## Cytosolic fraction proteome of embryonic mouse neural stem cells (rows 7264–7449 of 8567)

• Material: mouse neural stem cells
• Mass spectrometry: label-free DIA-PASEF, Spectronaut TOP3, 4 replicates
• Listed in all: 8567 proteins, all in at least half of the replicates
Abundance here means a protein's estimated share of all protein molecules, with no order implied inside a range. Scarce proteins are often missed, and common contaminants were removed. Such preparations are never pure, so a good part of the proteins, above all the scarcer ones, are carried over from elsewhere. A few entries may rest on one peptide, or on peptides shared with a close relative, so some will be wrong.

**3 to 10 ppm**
• Abcd1, ATP-binding cassette sub-family D member 1 [known location: peroxisome and mitochondrion]
• Acox3, Peroxisomal acyl-coenzyme A oxidase 3 [known location: peroxisome]
• Acvr1, Activin receptor type-1 [known location: membrane]
• Adgra3, Adhesion G protein-coupled receptor A3 [known location: membrane]
• Ago3, Protein argonaute-3 [known location: cytoplasm and p-body]
• Agtpbp1, Cytosolic carboxypeptidase 1 [known location: cytoplasm and cytosol]
• Akap5, A-kinase anchor protein 5 [known location: postsynaptic recycling endosome membrane and cell projection]
• Akna, Microtubule organization protein AKNA [known location: cytoplasm and cytoskeleton]
• Alas1, 5-aminolevulinate synthase, non-specific, mitochondrial [known location: mitochondrion]
• Ankrd11, Ankyrin repeat domain-containing protein 11 [known location: nucleus]
• Arhgap25, Rho GTPase-activating protein 25
• Arhgef17, Rho guanine nucleotide exchange factor 17
• Arhgef25, Rho guanine nucleotide exchange factor 25 [known location: cytoplasm and myofibril]
• Arid4a, AT-rich interactive domain-containing protein 4A [known location: nucleus]
• Armc7, Armadillo repeat-containing protein 7
• Atg9a, Autophagy-related protein 9A [known location: preautophagosomal structure membrane and cytoplasmic vesicle]
• Axl, Tyrosine-protein kinase receptor UFO [known location: cell membrane]
• B3galt6, Beta-1,3-galactosyltransferase 6 [known location: Golgi]
• Bbs5, BBSome complex member BBS5 [known location: cell projection and cilium membrane]
• Bex2, Protein BEX2 [known location: cytoplasm and nucleus]
• Brca1, Breast cancer type 1 susceptibility protein homolog [known location: nucleus and chromosome]
• Brca2, Breast cancer type 2 susceptibility protein homolog [known location: nucleus and cytoplasm]
• Cacna1s, Voltage-dependent L-type calcium channel subunit alpha-1S [known location: cell membrane and sarcolemma]
• Cacnb2, Voltage-dependent L-type calcium channel subunit beta-2 [known location: cell membrane and sarcolemma]
• Capn5, Calpain-5
• Ccdc127, Coiled-coil domain-containing protein 127
• Ccdc34, Coiled-coil domain-containing protein 34 [known location: cell projection and cilium]
• Ccdc63, Coiled-coil domain-containing protein 63
• Ccser1, Serine-rich coiled-coil domain-containing protein 1
• Cd1d1, Antigen-presenting glycoprotein CD1d1 [known location: cell membrane and endosome membrane]
• Cdc7, Cell division cycle 7-related protein kinase [known location: nucleus]
• Cdca5, Sororin [known location: nucleus and chromosome]
• Cdca7, Cell division cycle-associated protein 7 [known location: nucleus and cytoplasm]
• Clcn5, H(+)/Cl(-) exchange transporter 5 [known location: Golgi and endosome membrane]
• Cmtm6, CKLF-like MARVEL transmembrane domain-containing protein 6 [known location: cell membrane and early endosome membrane]
• Cnih1, Protein cornichon homolog 1 [known location: endoplasmic reticulum and Golgi]
• Cnr1, Cannabinoid receptor 1 [known location: cell membrane and mitochondrion]
• Cntnap2, Contactin-associated protein-like 2 [known location: membrane and cell projection]
• Cntnap4, Contactin-associated protein-like 4 [known location: presynaptic cell membrane]
• Col11a1, Collagen alpha-1(XI) chain [known location: secreted and extracellular space]
• Copz2, Coatomer subunit zeta-2 [known location: cytoplasm and cytosol]
• Coq7, NADPH-dependent 3-demethoxyubiquinone 3-hydroxylase, mitochondrial [known location: mitochondrion]
• Crls1, Cardiolipin synthase (CMP-forming) [known location: mitochondrion]
• Crtap, Cartilage-associated protein [known location: secreted and extracellular space]
• Cttnbp2, Cortactin-binding protein 2 [known location: cytoplasm and cell cortex]
• Ddit4, DNA damage-inducible transcript 4 protein [known location: mitochondrion and cytoplasm]
• Decr2, Peroxisomal 2,4-dienoyl-CoA reductase [(3E)-enoyl-CoA-producing] [known location: peroxisome]
• Depdc1b, DEP domain-containing protein 1B
• Depdc5, GATOR1 complex protein DEPDC5 [known location: lysosome and cytoplasm]
• Dmac2l, ATP synthase subunit s, mitochondrial [known location: mitochondrion]
• Dmxl1, DmX-like protein 1
• Dnajb12, DnaJ homolog subfamily B member 12 [known location: endoplasmic reticulum and nucleus]
• Dock3, Dedicator of cytokinesis protein 3 [known location: cytoplasm]
• Dop1a, Protein DOP1A [known location: Golgi]
• Dpp7, Dipeptidyl peptidase 2 [known location: lysosome and cytoplasmic vesicle]
• Dtnbp1, Dysbindin [known location: cytoplasm and cytoplasmic vesicle membrane]
• Ednrb, Endothelin receptor type B [known location: cell membrane]
• Efemp2, EGF-containing fibulin-like extracellular matrix protein 2 [known location: secreted and extracellular space]
• Efna2, Ephrin-A2 [known location: cell membrane]
• Elovl2, Very long chain fatty acid elongase 2 [known location: endoplasmic reticulum]
• Emc7, Endoplasmic reticulum membrane protein complex subunit 7 [known location: endoplasmic reticulum]
• Epb41l4a, Band 4.1-like protein 4A [known location: cytoplasm and cytoskeleton]
• Esyt2, Extended synaptotagmin-2 [known location: cell membrane and endoplasmic reticulum]
• Fam20b, Glycosaminoglycan xylosylkinase [known location: Golgi]
• Fancg, Fanconi anemia group G protein homolog [known location: nucleus]
• Fbln2, Fibulin-2 [known location: secreted and extracellular space]
• Fbrs, Probable fibrosin-1
• Fbxw5, F-box/WD repeat-containing protein 5 [known location: cytoplasm]
• Flvcr1, Choline/ethanolamine transporter FLVCR1 [known location: cell membrane and mitochondrion]
• Fmnl3, Formin-like protein 3 [known location: cytoplasm and cell membrane]
• Fut8, Alpha-(1,6)-fucosyltransferase [known location: Golgi]
• Gle1, mRNA export factor GLE1 [known location: nucleus and cytoplasm]
• Grik2, Glutamate receptor ionotropic, kainate 2 [known location: cell membrane and postsynaptic cell membrane]
• Gtf2ird2, General transcription factor II-I repeat domain-containing protein 2 [known location: nucleus]
• Hif1a, Hypoxia-inducible factor 1-alpha [known location: cytoplasm and nucleus]
• Igsf9, Protein turtle homolog A [known location: cell membrane and synapse]
• Il6st, Interleukin-6 receptor subunit beta [known location: cell membrane]
• Ing3, Inhibitor of growth protein 3 [known location: nucleus]
• Inpp5k, Inositol polyphosphate 5-phosphatase K [known location: endoplasmic reticulum and cytoplasm]
• Irak1, Interleukin-1 receptor-associated kinase 1 [known location: cytoplasm and nucleus]
• Kank3, KN motif and ankyrin repeat domain-containing protein 3
• Kit, Mast/stem cell growth factor receptor Kit [known location: cell membrane and cytoplasm]
• Klf12, Krueppel-like factor 12 [known location: nucleus]
• Klf16, Krueppel-like factor 16 [known location: nucleus]
• Lcmt2, tRNA wybutosine-synthesizing protein 4
• Ldb2, LIM domain-binding protein 2 [known location: nucleus]
• Lipt1, Lipoyl amidotransferase LIPT1, mitochondrial [known location: mitochondrion]
• Lmo1, Rhombotin-1 [known location: nucleus]
• Lrp12, Low-density lipoprotein receptor-related protein 12 [known location: membrane and coated pit]
• Lrrc75a, Leucine-rich repeat-containing protein 75A
• Lrrcc1, Leucine-rich repeat and coiled-coil domain-containing protein 1 [known location: cytoplasm and cytoskeleton]
• Ly75, Lymphocyte antigen 75 [known location: membrane]
• Map2k7, Dual specificity mitogen-activated protein kinase kinase 7 [known location: nucleus and cytoplasm]
• Mast3, Microtubule-associated serine/threonine-protein kinase 3 [known location: cytoplasm]
• Mastl, Serine/threonine-protein kinase greatwall [known location: cytoplasm and cytoskeleton]
• Mau2, MAU2 chromatid cohesion factor homolog [known location: nucleus and nucleoplasm]
• Mboat7, Membrane-bound acylglycerophosphatidylinositol O-acyltransferase MBOAT7 [known location: endoplasmic reticulum]
• Mettl15, 12S rRNA N(4)-cytidine methyltransferase METTL15 [known location: mitochondrion]
• Mllt10, Protein AF-10 [known location: nucleus]
• Mmp17, Matrix metalloproteinase-17 [known location: cell membrane and secreted]
• Mtbp, Mdm2-binding protein
• Mtrf1l, Peptide chain release factor 1-like, mitochondrial [known location: mitochondrion]
• Naprt, Nicotinate phosphoribosyltransferase [known location: cytoplasm and cytosol]
• Ndel1, Nuclear distribution protein nudE-like 1 [known location: cytoplasm and cytoskeleton]
• Necab2, N-terminal EF-hand calcium-binding protein 2 [known location: cytoplasm and cell projection]
• Nkain1, Sodium/potassium-transporting ATPase subunit beta-1-interacting protein 1 [known location: cell membrane]
• Nphp1, Nephrocystin-1 [known location: cell junction and adherens junction]
• Ntm, Neurotrimin [known location: cell membrane]
• Nup210, Nuclear pore membrane glycoprotein 210 [known location: nucleus and nuclear pore complex]
• P01864, Ig gamma-2A chain C region secreted form [known location: secreted]
• Pak5, Serine/threonine-protein kinase PAK 5 [known location: mitochondrion and cytoplasm]
• Pard3b, Partitioning defective 3 homolog B [known location: endomembrane system and cell junction]
• Pcgf6, Polycomb group RING finger protein 6 [known location: nucleus]
• Phactr1, Phosphatase and actin regulator 1 [known location: cytoplasm and synapse]
• Phip, PH-interacting protein [known location: nucleus]
• Pigs, GPI-anchor transamidase component PIGS [known location: endoplasmic reticulum]
• Pigt, GPI-anchor transamidase component PIGT [known location: endoplasmic reticulum]
• Polk, DNA polymerase kappa [known location: nucleus]
• Prdm16, Histone-lysine N-methyltransferase PRDM16 [known location: nucleus and cytoplasm]
• Prl, Prolactin [known location: secreted]
• Prorp, Mitochondrial ribonuclease P catalytic subunit [known location: mitochondrion]
• Q9DAE8, UPF0739 protein C1orf74 homolog
• Radx, RPA-related protein RADX [known location: chromosome]
• Rbm12b1, RNA-binding protein 12B-A
• Rccd1, RCC1 domain-containing protein 1 [known location: chromosome]
• Rell1, RELT-like protein 1 [known location: cell membrane]
• Rflnb, Refilin-B [known location: cytoplasm and cytoskeleton]
• Rps6kb2, Ribosomal protein S6 kinase beta-2 [known location: cytoplasm and nucleus]
• Rusc1, AP-4 complex accessory subunit RUSC1 [known location: cytoplasm and nucleus]
• Sall1, Sal-like protein 1 [known location: nucleus]
• Samd10, Sterile alpha motif domain-containing protein 10
• Scube1, Signal peptide, CUB and EGF-like domain-containing protein 1 [known location: secreted and cell membrane]
• Sdc3, Syndecan-3 [known location: cell membrane]
• Sdc4, Syndecan-4 [known location: membrane and secreted]
• Sema4d, Semaphorin-4D [known location: cell membrane]
• Sergef, Secretion-regulating guanine nucleotide exchange factor [known location: cytoplasm and nucleus]
• Sfmbt1, Scm-like with four MBT domains protein 1 [known location: nucleus]
• Sidt2, SID1 transmembrane family member 2 [known location: lysosome and cell membrane]
• Sipa1, Signal-induced proliferation-associated protein 1 [known location: nucleus and cytoplasm]
• Sipa1l1, Signal-induced proliferation-associated 1-like protein 1 [known location: cytoplasm and cytoskeleton]
• Sirt6, NAD-dependent protein deacylase sirtuin-6 [known location: nucleus and chromosome]
• Slc22a23, Solute carrier family 22 member 23 [known location: membrane]
• Slc2a3, Solute carrier family 2, facilitated glucose transporter member 3 [known location: cell membrane and perikaryon]
• Slc30a1, Proton-coupled zinc antiporter SLC30A1 [known location: cell membrane and basolateral cell membrane]
• Slc33a1, Acetyl-coenzyme A transporter 1 [known location: endoplasmic reticulum]
• Slc4a1, Band 3 anion transport protein [known location: cell membrane and basolateral cell membrane]
• Slc9a1, Sodium/hydrogen exchanger 1 [known location: cell membrane and basolateral cell membrane]
• Snca, Alpha-synuclein [known location: cytoplasm and membrane]
• Sp8, Transcription factor Sp8 [known location: nucleus]
• Sptlc1, Serine palmitoyltransferase 1 [known location: endoplasmic reticulum]
• Spty2d1, Protein SPT2 homolog [known location: nucleus and nucleolus]
• St3gal2, CMP-N-acetylneuraminate-beta-galactosamide-alpha-2,3-sialyltransferase 2 [known location: Golgi and secreted]
• Syn3, Synapsin-3 [known location: cytoplasmic vesicle and secretory vesicle]
• Taf13, Transcription initiation factor TFIID subunit 13 [known location: nucleus]
• Tfec, Transcription factor EC [known location: nucleus]
• Tmem179b, Transmembrane protein 179B [known location: membrane]
• Tmem214, Transmembrane protein 214 [known location: endoplasmic reticulum]
• Tmem41a, Transmembrane protein 41A [known location: membrane]
• Tnfaip1, BTB/POZ domain-containing adapter for CUL3-mediated RhoA degradation protein 2 [known location: cytoplasm and nucleus]
• Tns3, Tensin-3 [known location: cell junction and focal adhesion]
• Tor1aip1, Torsin-1A-interacting protein 1 [known location: nucleus]
• Ttc39b, Tetratricopeptide repeat protein 39B
• Ttc9b, Tetratricopeptide repeat protein 9B
• Ube2j1, Ubiquitin-conjugating enzyme E2 J1 [known location: endoplasmic reticulum]
• Ube2j2, Ubiquitin-conjugating enzyme E2 J2 [known location: endoplasmic reticulum]
• Uimc1, BRCA1-A complex subunit RAP80 [known location: nucleus]
• Unc80, Protein unc-80 homolog [known location: cell membrane and cell projection]
• Usp30, Ubiquitin carboxyl-terminal hydrolase 30 [known location: mitochondrion]
• Usp42, Ubiquitin carboxyl-terminal hydrolase 42
• Uvrag, UV radiation resistance-associated protein [known location: late endosome and lysosome]
• Vps54, Vacuolar protein sorting-associated protein 54 [known location: Golgi and membrane]
• Vps72, Vacuolar protein sorting-associated protein 72 homolog [known location: nucleus]
• Wnt5b, Protein Wnt-5b [known location: secreted and extracellular space]
• Wwc2, Protein WWC2 [known location: cytoplasm and cytosol]
• Zbed6, Zinc finger BED domain-containing protein 6 [known location: nucleus and nucleolus]
• Zbtb11, Zinc finger and BTB domain-containing protein 11 [known location: nucleus and nucleolus]
• Zc3h10, Zinc finger CCCH domain-containing protein 10 [known location: nucleus]
• Zc3h6, Zinc finger CCCH domain-containing protein 6
• Zdhhc17, Palmitoyltransferase ZDHHC17 [known location: Golgi and cytoplasmic vesicle membrane]
• Zdhhc21, Palmitoyltransferase ZDHHC21 [known location: Golgi and cell membrane]
• Znf512, Zinc finger protein 512 [known location: nucleus]
• Znf692, Zinc finger protein 692 [known location: nucleus]
• Znf740, Zinc finger protein 740 [known location: nucleus]
• Zup1, Zinc finger-containing ubiquitin peptidase 1 [known location: cytoplasm and nucleus]
• Zxdc, Zinc finger protein ZXDC [known location: nucleus]
• Zzz3, ZZ-type zinc finger-containing protein 3 [known location: nucleus]